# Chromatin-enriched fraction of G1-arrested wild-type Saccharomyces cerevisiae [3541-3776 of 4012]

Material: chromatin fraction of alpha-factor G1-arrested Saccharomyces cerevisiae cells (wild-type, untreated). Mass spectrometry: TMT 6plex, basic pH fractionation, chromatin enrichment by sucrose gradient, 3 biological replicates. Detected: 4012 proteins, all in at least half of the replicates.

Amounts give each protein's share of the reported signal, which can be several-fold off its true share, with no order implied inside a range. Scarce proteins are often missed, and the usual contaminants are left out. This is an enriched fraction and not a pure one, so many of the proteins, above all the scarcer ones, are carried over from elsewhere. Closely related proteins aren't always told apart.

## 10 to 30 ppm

| Gene | Description | Annotated in |
| --- | --- | --- |
| ADE17 | Bifunctional purine biosynthesis protein ADE17 | cytoplasm and cytosol |
| AI4 | Intron-encoded DNA endonuclease aI4 | mitochondrion |
| AIM7 | Protein AIM7 | cytoplasm and nucleus |
| ALG1 | Chitobiosyldiphosphodolichol beta-mannosyltransferase | endoplasmic reticulum |
| APT2 | Adenine phosphoribosyltransferase 2 | cytoplasm |
| ATG34 | Autophagy-related protein 34 | preautophagosomal structure membrane |
| ATG5 | Autophagy protein 5 | preautophagosomal structure membrane |
| ATP16 | ATP synthase subunit delta, mitochondrial | mitochondrion |
| AUR1 | Inositol phosphorylceramide synthase catalytic subunit AUR1 | Golgi |
| BI4 | Intron-encoded RNA maturase bI4 | mitochondrion |
| BNA5 | Kynureninase | cytoplasm and nucleus |
| BUR2 | Protein BUR2 | nucleus |
| CAF130 | Protein CAF130 | cytoplasm and nucleus |
| CDC5 | Cell cycle serine/threonine-protein kinase CDC5/MSD2 | cytoplasm and cytoskeleton |
| CIN8 | Kinesin-like protein CIN8 | cytoplasm and cytoskeleton |
| COG5 | Conserved oligomeric Golgi complex subunit 5 | Golgi |
| COQ10 | Coenzyme Q-binding protein COQ10, mitochondrial | mitochondrion |
| COX18 | Cytochrome c oxidase assembly protein COX18, mitochondrial | mitochondrion |
| COX4 | Cytochrome c oxidase subunit 4, mitochondrial | mitochondrion |
| CSI1 | Cop9 signalosome-interactor 1 | cytoplasm and nucleus |
| CSR2 | Transcription factor CSR2 | cytoplasm and nucleus |
| CTF13 | Centromere DNA-binding protein complex CBF3 subunit C | nucleus and chromosome |
| CTO1 | Cold tolerance protein 1 |  |
| CYC7 | Cytochrome c isoform 2 | mitochondrion |
| DAP1 | Damage response protein 1 |  |
| DFG16 | Protein DFG16 | membrane |
| DOC1 | Anaphase-promoting complex subunit DOC1 | cytoplasm and nucleus |
| DSE3 | Protein DSE3 | bud neck |
| DUG3 | Probable glutamine amidotransferase DUG3 | cytoplasm |
| ECM14 | Inactive metallocarboxypeptidase ECM14 | vacuole and secreted |
| ELC1 | Elongin-C | cytoplasm and nucleus |
| FAD1 | Flavin adenine dinucleotide synthase | cytoplasm |
| FAR3 | Factor arrest protein 3 | endoplasmic reticulum |
| FLC1 | Flavin carrier protein 1 | endoplasmic reticulum |
| FSH2 | Family of serine hydrolases 2 | cytoplasm |
| FUI1 | Uridine permease | membrane |
| GIM4 | Prefoldin subunit 2 | cytoplasm |
| GLC3 | 1,4-alpha-glucan-branching enzyme | cytoplasm |
| GOS1 | Golgi SNAP receptor complex member 1 | Golgi |
| GPI14 | GPI mannosyltransferase 1 | endoplasmic reticulum |
| GPI17 | GPI transamidase component GPI17 | endoplasmic reticulum |
| HEL1 | E3 ubiquitin-protein ligase HEL1 |  |
| HNT2 | Bis(5'-adenosyl)-triphosphatase | cytoplasm and nucleus |
| IKI1 | Elongator complex protein 5 | cytoplasm and nucleus |
| ISC1 | Inositol phosphosphingolipids phospholipase C | endoplasmic reticulum and mitochondrion |
| IVY1 | Protein IVY1 | vacuole |
| KIC1 | Serine/threonine-protein kinase KIC1 |  |
| LAM6 | Membrane-anchored lipid-binding protein LAM6 | endoplasmic reticulum |
| LIF1 | Non-homologous end-joining factor LIF1 | cytoplasm and nucleus |
| LSM5 | LSM complex subunit LSM5 | nucleus and nucleolus |
| LSO2 | Protein LSO2 | nucleus and cytoplasm |
| LST4 | Protein LST4 |  |
| MATALPHA2 | Mating-type protein ALPHA2 | nucleus |
| MDM34 | Mitochondrial distribution and morphology protein 34 | mitochondrion |
| MET13 | Methylenetetrahydrofolate reductase 2 |  |
| MMF1 | Protein MMF1, mitochondrial | mitochondrion |
| MPS2 | Monopolar spindle protein 2 | nucleus and cytoplasm |
| MRX8 | MIOREX complex component 8 | mitochondrion |
| MTQ1 | Mitochondrial MRF1 N(5)-glutamine methyltransferase MTQ1 | mitochondrion |
| NBP1 | NAP1-binding protein |  |
| NBP2 | NAP1-binding protein 2 | cytoplasm |
| NHA1 | Na(+)/H(+) antiporter | cell membrane |
| NSE4 | Non-structural maintenance of chromosome element 4 | nucleus |
| NUC1 | Mitochondrial nuclease | mitochondrion |
| OAR1 | 3-oxoacyl-[acyl-carrier-protein] reductase | mitochondrion |
| ORM1 | Protein ORM1 | endoplasmic reticulum |
| PDE1 | 3',5'-cyclic-nucleotide phosphodiesterase 1 |  |
| PEX12 | Peroxisome assembly protein 12 | peroxisome |
| PEX29 | Peroxisomal membrane protein PEX29 | peroxisome |
| PHO8 | Repressible alkaline phosphatase | vacuole and cytoplasm |
| PHO80 | PHO85 cyclin PHO80 | cytoplasm and nucleus |
| PIN4 | RNA-binding protein PIN4 | cytoplasm |
| PKP2 | [Pyruvate dehydrogenase (acetyl-transferring)] kinase 2, mitochondrial | mitochondrion |
| PNG1 | Peptide-N(4)-(N-acetyl-beta-glucosaminyl)asparagine amidase | cytoplasm and nucleus |
| PNP1 | Purine nucleoside phosphorylase |  |
| POM33 | Pore membrane protein of 33 kDa | endoplasmic reticulum and nucleus |
| POP5 | Ribonuclease P/MRP protein subunit POP5 | cytoplasm and nucleus |
| PPE1 | Protein phosphatase methylesterase 1 |  |
| PPH3 | Serine/threonine-protein phosphatase 4 catalytic subunit | cytoplasm and nucleus |
| PRE3 | Proteasome subunit beta type-1 | cytoplasm and nucleus |
| PUS6 | tRNA pseudouridine(31) synthase | cytoplasm and mitochondrion |
| RAD23 | UV excision repair protein RAD23 | nucleus and cytoplasm |
| RAX2 | Bud site selection protein RAX2 | cell membrane and bud neck |
| RDS1 | Regulator of drug sensitivity 1 | nucleus |
| RFX1 | RFX-like DNA-binding protein RFX1 |  |
| RMD8 | Sporulation protein RMD8 | membrane |
| ROT2 | Glucosidase 2 subunit alpha | endoplasmic reticulum |
| RPL22B | Large ribosomal subunit protein eL22B | cytoplasm |
| RPS21A | Small ribosomal subunit protein eS21A | cytoplasm |
| RRN3 | RNA polymerase I-specific transcription initiation factor RRN3 | nucleus |
| RSB1 | Sphingoid long-chain base transporter RSB1 | cell membrane |
| RUB1 | NEDD8-like protein RUB1 |  |
| SAF1 | SCF-associated factor 1 |  |
| SAS2 | Histone acetyltransferase SAS2 | cytoplasm and nucleus |
| SCO1 | Protein SCO1, mitochondrial | mitochondrion |
| SGF11 | SAGA complex subunit SGF11 | nucleus |
| SIW14 | Inositol diphosphatase SIW14 | cytoplasm |
| SMD3 | Small nuclear ribonucleoprotein Sm D3 | cytoplasm and cytosol |
| SNL1 | HSP70 co-chaperone SNL1 | endoplasmic reticulum and nucleus |
| SPC25 | Kinetochore protein SPC25 | nucleus and chromosome |
| SPE4 | Spermine synthase SPE4 |  |
| SPO7 | Sporulation-specific protein SPO7 | endoplasmic reticulum and nucleus |
| SRB5 | Mediator of RNA polymerase II transcription subunit 18 | nucleus |
| SRF1 | Regulator of phospholipase D SRF1 | membrane |
| SSH4 | Protein SSH4 | vacuole and endosome membrane |
| SUS1 | SAGA complex subunit SUS1 | nucleus and nucleoplasm |
| SWT1 | Transcriptional protein SWT1 | nucleus |
| SYC1 | Protein SYC1 | nucleus |
| TFB6 | General transcription and DNA repair factor IIH subunit TFB6 | cytoplasm and nucleus |
| TFS1 | Carboxypeptidase Y inhibitor | cytoplasm |
| THP1 | Nuclear mRNA export protein THP1 | nucleus |
| TPO1 | Polyamine transporter 1 | cell membrane |
| TRM9 | tRNA (carboxymethyluridine(34)-5-O)-methyltransferase | cytoplasm and nucleus |
| TVP18 | Golgi apparatus membrane protein TVP18 | Golgi |
| UBC7 | Ubiquitin-conjugating enzyme E2 7 | endoplasmic reticulum |
| VAM3 | Syntaxin VAM3 | vacuole |
| VAM7 | Vacuolar morphogenesis protein 7 | vacuole |
| VPS29 | Vacuolar protein sorting-associated protein 29 |  |
| VTC5 | Vacuole transporter chaperone complex subunit 5 | vacuole |
| WSS1 | DNA-dependent metalloprotease WSS1 | nucleus |
| WTM2 | Transcriptional modulator WTM2 |  |
| YEA6 | Mitochondrial nicotinamide adenine dinucleotide transporter 2 | mitochondrion |
| YGK3 | Glycogen synthase kinase-3 homolog YGK3 |  |
| YHR045W | Putative uncharacterized protein YHR045W | membrane |
| YJL132W | Uncharacterized protein YJL132W | membrane |
| YJL206C | Putative transcriptional regulatory protein YJL206C | nucleus |
| YKE2 | Prefoldin subunit 6 | nucleus |
| YKL133C | Protein MRG3-like | membrane |
| YOL107W | Transmembrane protein 115 homolog | Golgi |
| YOR131C | Uncharacterized hydrolase YOR131C | cytoplasm and nucleus |
| YPR010C-A | UPF0495 protein YPR010C-A | cytoplasm and membrane |
| ZNF1 | Respiratory transcription factor ZNF1 | nucleus |

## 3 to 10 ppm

| Gene | Protein | Annotated in |
| --- | --- | --- |
| ABZ2 | Aminodeoxychorismate lyase | cytoplasm |
| ADH5 | Alcohol dehydrogenase 5 | cytoplasm |
| APE2 | Aminopeptidase 2, mitochondrial | periplasm and cytoplasm |
| ARG3 | Ornithine carbamoyltransferase | cytoplasm |
| ARP1 | Centractin | cytoplasm and cytoskeleton |
| ASH1 | Transcriptional regulatory protein ASH1 | nucleus |
| ASK1 | DASH complex subunit ASK1 | nucleus and cytoplasm |
| ATG23 | Autophagy-related protein 23 | cytoplasm and preautophagosomal structure membrane |
| ATO3 | Ammonia transport outward protein 3 | cell membrane |
| AVT7 | Vacuolar amino acid transporter 7 | vacuole |
| BET5 | Trafficking protein particle complex subunit BET5 | Golgi and endoplasmic reticulum |
| BRR1 | Pre-mRNA-splicing factor BRR1 | nucleus |
| CAF40 | Protein CAF40 | cytoplasm and nucleus |
| COG7 | Conserved oligomeric Golgi complex subunit 7 | Golgi |
| COQ2 | 4-hydroxybenzoate polyprenyltransferase, mitochondrial | mitochondrion |
| COX5B | Cytochrome c oxidase subunit 5B, mitochondrial | mitochondrion |
| CYT2 | Holocytochrome-c1 synthase | mitochondrion |
| DAS1 | F-box protein DAS1 |  |
| DCR2 | Phosphatase DCR2 | cytoplasm |
| DPP1 | Diacylglycerol pyrophosphate phosphatase 1 | vacuole |
| ECO1 | N-acetyltransferase ECO1 | nucleus |
| ELA1 | Elongin-A |  |
| ERP6 | Protein ERP6 | endoplasmic reticulum |
| ERV1 | Mitochondrial FAD-linked sulfhydryl oxidase ERV1 | mitochondrion |
| ETP1 | RING finger protein ETP1 | cytoplasm |
| FCY2 | Purine-cytosine permease FCY2 | membrane |
| FMN1 | Riboflavin kinase | microsome and mitochondrion |
| FMP46 | Putative redox protein FMP46, mitochondrial | mitochondrion |
| GAA1 | GPI transamidase component GAA1 | endoplasmic reticulum |
| GAL80 | Galactose/lactose metabolism regulatory protein GAL80 |  |
| GCR2 | Glycolytic genes transcriptional activator GCR2 | nucleus |
| GEP5 | Genetic interactor of prohibitin 5, mitochondrial | mitochondrion |
| GET1 | Golgi to ER traffic protein 1 | endoplasmic reticulum and Golgi |
| GPI1 | Phosphatidylinositol N-acetylglucosaminyltransferase subunit GPI1 | membrane |
| GRX8 | Glutaredoxin-8 | cytoplasm |
| GYP8 | GTPase-activating protein GYP8 |  |
| HRT1 | RING-box protein HRT1 | cytoplasm and nucleus |
| ICL2 | Mitochondrial 2-methylisocitrate lyase ICL2 | mitochondrion |
| IDP2 | Isocitrate dehydrogenase [NADP] cytoplasmic | cytoplasm |
| IMO32 | Probable alcohol acetyltransferase | mitochondrion |
| INN1 | Ingression protein 1 | bud neck |
| INO1 | Inositol-3-phosphate synthase | cytoplasm |
| ITR2 | Myo-inositol transporter 2 | cell membrane |
| KEL2 | Kelch repeat-containing protein 2 |  |
| KRE29 | DNA repair protein KRE29 | nucleus and cytoplasm |
| KRE6 | Beta-glucan synthesis-associated protein KRE6 | Golgi |
| LYS9 | Saccharopine dehydrogenase [NADP(+), L-glutamate-forming] |  |
| MAK32 | Protein MAK32 |  |
| MAL33 | Maltose fermentation regulatory protein MAL33 | nucleus |
| MED2 | Mediator of RNA polymerase II transcription subunit 2 | nucleus |
| MIP6 | RNA-binding protein MIP6 | cytoplasm |
| MRPL4 | Large ribosomal subunit protein uL29m | mitochondrion |
| MRPL44 | Large ribosomal subunit protein mL53 | mitochondrion |
| MSP1 | Outer mitochondrial transmembrane helix translocase | mitochondrion and peroxisome |
| MSS1 | tRNA modification GTPase MSS1, mitochondrial | mitochondrion |
| MTC3 | Maintenance of telomere capping protein 3, mitochondrial | mitochondrion |
| NNR1 | NAD(P)H-hydrate epimerase | cytoplasm and mitochondrion |
| NSE3 | Non-structural maintenance of chromosome element 3 | nucleus and cytoplasm |
| NVJ1 | Nucleus-vacuole junction protein 1 | nucleus |
| PCK1 | Phosphoenolpyruvate carboxykinase (ATP) |  |
| PET10 | Protein PET10 | lipid droplet and membrane |
| PET112 | Glutamyl-tRNA(Gln) amidotransferase subunit B, mitochondrial | mitochondrion |
| PEX10 | Peroxisome biogenesis factor 10 | peroxisome |
| PFF1 | Vacuolar membrane protease | vacuole |
| PHA2 | Probable prephenate dehydratase | cytoplasm |
| PIH1 | Protein interacting with Hsp90 1 | cytoplasm and nucleus |
| PML39 | Pre-mRNA leakage protein 39 | nucleus |
| PMT7 | Probable dolichyl-phosphate-mannose--protein mannosyltransferase 7 | endoplasmic reticulum |
| PPQ1 | Serine/threonine-protein phosphatase PPQ |  |
| PXL1 | Paxillin-like protein 1 |  |
| RAD54 | DNA repair and recombination protein RAD54 | nucleus |
| RAM1 | Protein farnesyltransferase subunit beta | cytoplasm |
| RRD1 | Serine/threonine-protein phosphatase 2A activator 1 | cytoplasm and nucleus |
| SAP185 | SIT4-associating protein SAP185 |  |
| SBH2 | Protein transport protein SBH2 | endoplasmic reticulum |
| SCW11 | Probable family 17 glucosidase SCW11 | secreted and cell wall |
| SLD7 | Mitochondrial morphogenesis protein SLD7 | nucleus and cytoplasm |
| SPO12 | Sporulation-specific protein 12 |  |
| SRL3 | Protein SRL3 | cytoplasm |
| SRP102 | Signal recognition particle receptor subunit beta | endoplasmic reticulum |
| STE50 | Protein STE50 |  |
| SWC7 | SWR1-complex protein 7 | nucleus |
| SWS2 | Small ribosomal subunit protein uS13m | mitochondrion |
| TEL2 | Telomere length regulation protein TEL2 | nucleus and chromosome |
| TOK1 | Outward-rectifier potassium channel TOK1 | cell membrane |
| TPN1 | Vitamin B6 transporter TPN1 | membrane |
| TRE1 | Uncharacterized protein TRE1 | cell membrane |
| TRM10 | tRNA (guanine(9)-N1)-methyltransferase | cytoplasm and nucleus |
| TRP1 | N-(5'-phosphoribosyl)anthranilate isomerase |  |
| TRX3 | Thioredoxin-3, mitochondrial | mitochondrion |
| UBP7 | Ubiquitin carboxyl-terminal hydrolase 7 | cytoplasm |
| UBX3 | UBX domain-containing protein 3 | cytoplasm |
| UBX5 | UBX domain-containing protein 5 | nucleus and cytoplasm |
| UBX6 | UBX domain-containing protein 6 |  |
| VID24 | GID complex substrate-recognition subunit 4 | cytoplasmic vesicle membrane |
| VPS36 | Vacuolar protein-sorting-associated protein 36 | cytoplasm and endosome membrane |
| YAE1 | Protein YAE1 | cytoplasm and nucleus |
| YBR062C | Uncharacterized RING finger protein YBR062C |  |
| YDL057W | Putative uncharacterized protein YDL057W |  |
| YEN1 | Holliday junction resolvase YEN1 | cytoplasm and nucleus |
| YGL117W | Uncharacterized protein YGL117W |  |
| YLR108C | BTB/POZ domain-containing protein YLR108C | nucleus |
| YMR1 | Phosphoinositide 3-phosphatase | cytoplasm |
| YNL208W | Uncharacterized protein YNL208W | mitochondrion |